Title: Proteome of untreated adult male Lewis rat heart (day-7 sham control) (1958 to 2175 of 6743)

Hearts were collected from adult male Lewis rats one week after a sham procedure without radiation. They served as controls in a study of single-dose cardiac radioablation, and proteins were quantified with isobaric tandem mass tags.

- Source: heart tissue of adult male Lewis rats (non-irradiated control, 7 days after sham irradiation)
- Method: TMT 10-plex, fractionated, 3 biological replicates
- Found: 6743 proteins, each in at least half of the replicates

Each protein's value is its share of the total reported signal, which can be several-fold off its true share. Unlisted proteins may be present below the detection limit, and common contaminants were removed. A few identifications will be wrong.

Fus: 78 ppm; Oga: 78 ppm; Cdk5rap1: 78 ppm; Slc25a34: 78 ppm; Sirt5: 78 ppm; Ptms: 78 ppm; Blmh: 78 ppm; Ubr1: 78 ppm; Fxr2: 78 ppm; Arfgap2: 78 ppm; Rap1gds1: 78 ppm.
Igtp: 78 ppm; Slc25a21: 78 ppm; Sec22b: 78 ppm; Dusp3: 78 ppm; Plcb3: 78 ppm; Nrp1: 78 ppm; Map2k6: 78 ppm; Srrm2: 77 ppm; Fry: 77 ppm; Q642A4 (UPF0598 protein C8orf82 homolog): 77 ppm; Dnajc7: 77 ppm.
Ap2s1: 77 ppm; Chordc1: 77 ppm; Tmem43: 77 ppm; Serpinf2: 77 ppm; Aip: 77 ppm; Arpc5l: 77 ppm; Napepld: 77 ppm; Capns1: 77 ppm; Q64LD0 (Zinc responsive protein ZD10B): 77 ppm; Plcg1: 77 ppm; Cux1: 76 ppm.
Cyb5a: 76 ppm; Cbx3: 76 ppm; Gss: 76 ppm; Igh-1a: 76 ppm; Exoc8: 76 ppm; Tcof1: 76 ppm; Appl1: 76 ppm; Hmga1: 76 ppm; Epdr1: 76 ppm; Khsrp: 76 ppm; Yes1: 76 ppm.
Susd2: 76 ppm; Plcd3: 76 ppm; Cr1l: 76 ppm; Agfg1: 76 ppm; Sept4: 76 ppm; Cxadr: 76 ppm; Gbp2: 76 ppm; Abi1: 76 ppm; Fars2: 76 ppm; Sec24b: 76 ppm; Gstt2: 76 ppm.
Arfgef2: 76 ppm; Ccdc22: 76 ppm; Rps28: 76 ppm; Dek: 75 ppm; Rab3a: 75 ppm; Mon2: 75 ppm; Dcxr: 75 ppm; Dcakd: 75 ppm; Nans: 75 ppm; Adhfe1: 75 ppm; Nbeal1: 75 ppm.
Abcb6: 75 ppm; LOC100911847: 75 ppm; Hsd17b8: 75 ppm; Tbc1d9b: 75 ppm; Taok1: 75 ppm; Mcur1: 75 ppm; LOC100362432: 75 ppm; Bche: 75 ppm; Specc1l: 75 ppm; Fblim1: 75 ppm; Pgm3: 75 ppm.
Cpq: 75 ppm; Cma1: 75 ppm; Cbr4: 75 ppm; Dnaja1: 74 ppm; Hagh: 74 ppm; Sh3gl1: 74 ppm; Trappc12: 74 ppm; Rpl36: 74 ppm; Popdc2: 74 ppm; Mrps6: 74 ppm; Akap13: 74 ppm.
Pgp: 74 ppm; Mrpl10: 74 ppm; Mettl7a: 74 ppm; Cnbp: 74 ppm; Srsf3: 74 ppm; Mylk: 74 ppm; Sf3a3: 74 ppm; Atp6v1h: 74 ppm; Jam3: 74 ppm; Mgst3: 74 ppm; Ncam1: 74 ppm.
Ubac1: 74 ppm; Synj1: 74 ppm; Rabgap1: 74 ppm; Aarsd1: 74 ppm; Trabd: 74 ppm; Man2c1: 74 ppm; Bola3: 74 ppm; Naga: 74 ppm; Brd4: 73 ppm; Ap1g1: 73 ppm; Tmem186: 73 ppm.
Sh3glb2: 73 ppm; Nup98: 73 ppm; Ssr4: 73 ppm; Sec61a2: 73 ppm; Arhgdib: 73 ppm; Rrm1: 73 ppm; Ubxn1: 73 ppm; Ptcd2: 73 ppm; Myh7b: 73 ppm; Prepl: 73 ppm; Mesd: 73 ppm.
Pcbd2: 73 ppm; Mri1: 73 ppm; Abcb1a: 73 ppm; Col5a2: 73 ppm; Luc7l2: 73 ppm; Rrad: 73 ppm; Cog7: 73 ppm; Agtpbp1: 73 ppm; Asap2: 73 ppm; Txnl1: 73 ppm; Cox16: 73 ppm.
Nfkb1: 72 ppm; Rps6ka5: 72 ppm; Psmd7: 72 ppm; Ehbp1: 72 ppm; Rufy1: 72 ppm; Mogs: 72 ppm; Git1: 72 ppm; Cdk5rap3: 72 ppm; Sept8: 72 ppm; Mrps28: 72 ppm; Mrpl39: 72 ppm.
H1fx: 72 ppm; Osbpl6: 72 ppm; B2m: 72 ppm; Jph1: 72 ppm; RGD1302996: 72 ppm; Ndufaf3: 72 ppm; Cops5: 72 ppm; Ube4a: 72 ppm; Ppp3cc: 72 ppm; Metap2: 72 ppm; Oxsr1: 72 ppm.
Myl9: 72 ppm; Txndc5: 72 ppm; Pex1: 71 ppm; Emc10: 71 ppm; Arfip1: 71 ppm; Ptrh2: 71 ppm; Sec63: 71 ppm; Supt6h: 71 ppm; M6pr: 71 ppm; Ddx6: 71 ppm; Maob: 71 ppm.
Fubp3: 71 ppm; Rras: 71 ppm; Mrpl49: 71 ppm; Arglu1: 71 ppm; Lpcat3: 71 ppm; Mmab: 71 ppm; Arhgef12: 71 ppm; Tom1: 70 ppm; Araf: 70 ppm; LOC103694865: 70 ppm; Acaa1a: 70 ppm.
Lclat1: 70 ppm; Nup133: 70 ppm; Washc5: 70 ppm; Ptpa: 70 ppm; Msra: 70 ppm; Dkc1: 70 ppm; Cmpk1: 70 ppm; Naxe: 70 ppm; Rnf114: 70 ppm; Stx4: 70 ppm; Snx1: 70 ppm.
Sri: 70 ppm; Osbpl8: 70 ppm; Plxna1: 70 ppm; Mrpl16: 70 ppm; Ahctf1: 70 ppm; Znf22: 70 ppm; Cacybp: 70 ppm; Gtpbp4: 70 ppm; Atp2b4: 69 ppm; Klc2: 69 ppm; Sae1: 69 ppm.
Lias: 69 ppm; Cdc5l: 69 ppm; Aimp2: 69 ppm; Ptbp1: 69 ppm; Alpk2: 69 ppm; Impa1: 69 ppm; Steap4: 69 ppm; Usp4: 69 ppm; Scamp1: 69 ppm; Prkce: 69 ppm; Lgals5: 69 ppm.
Enpp3: 69 ppm; Prkra: 69 ppm; Gimap4: 69 ppm; Tomm20: 68 ppm; Eif3m: 68 ppm; Sh3kbp1: 68 ppm; Asna1: 68 ppm; Ano6: 68 ppm; Txnrd3: 68 ppm.